# Pseudomonas aeruginosa dsbG Thiol:disulfide interchange protein DsbG

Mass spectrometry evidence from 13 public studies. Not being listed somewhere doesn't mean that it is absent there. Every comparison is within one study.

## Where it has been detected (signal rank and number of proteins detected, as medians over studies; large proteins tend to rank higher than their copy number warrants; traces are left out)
- cultured cells; no. 1200 of 3000 (11 studies, middle half 1100 to 1800)
- pellicle biofilm; no. 1100 of 1800 (1 study)
- cultured cells (Pseudomonas aeruginosa with Pseudomonas phage phiKZ); no. 2300 of 3300 (1 study)

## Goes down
- Pseudomonas aeruginosa PA14 cultures | SsoPox W263I lactonase vs inactive SsoPox 5A8 | 2.1-fold (n=4)
- Pseudomonas aeruginosa PA14 cultures | GcL lactonase vs inactive SsoPox 5A8 | 2.6-fold (n=4)
- Pseudomonas aeruginosa PA14 cultures | SsoPox W263I plus GcL lactonases vs inactive SsoPox 5A8 | 2.4-fold (n=4)
- Pseudomonas aeruginosa UCBPP-PA14 cells in MOPS minimal medium | nutrient-replete growth vs 48 h nitrogen starvation | 2.3-fold (n=4)

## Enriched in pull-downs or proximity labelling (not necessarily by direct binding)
- probe-labelled, biotin-enriched proteins from Pseudomonas aeruginosa PAO1 cells | heme probe IW02 vs DMSO | 2.1-fold (n=4)